## Effect of the TDO2/IDO1 inhibitor AT-0174 on MDA-MB-453 breast cancer cells in forced suspension at 48 h

Anchorage-independent growth, imposed here by culturing MDA-MB-453 breast cancer cells on non-adherent poly-HEMA-coated plates, raises expression of the tryptophan-oxidizing enzyme TDO2. Suspended cells grown with 13C-labelled tryptophan were treated for 48 hours with 10 µM AT-0174, which inhibits both TDO2 and IDO1, or with DMSO. Cell extracts were analysed by positive-mode LC-MS.

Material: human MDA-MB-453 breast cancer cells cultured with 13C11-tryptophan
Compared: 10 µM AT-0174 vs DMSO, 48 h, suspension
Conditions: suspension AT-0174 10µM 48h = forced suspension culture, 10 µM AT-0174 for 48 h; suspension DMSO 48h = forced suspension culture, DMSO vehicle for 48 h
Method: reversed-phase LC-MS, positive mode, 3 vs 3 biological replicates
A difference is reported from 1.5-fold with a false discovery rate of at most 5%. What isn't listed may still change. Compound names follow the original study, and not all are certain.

Of 80 compounds tested, none was higher and 2 lower in “suspension AT-0174 10µM 48h” than in “suspension DMSO 48h”.

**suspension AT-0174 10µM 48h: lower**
Kynurenine: 5.3x, 3/3 agree; Hypoxanthine: 2.6x, 3/3 agree.

Kynurenine falls most, as expected when the first step of the kynurenine pathway is blocked. The purine base hypoxanthine also decreases.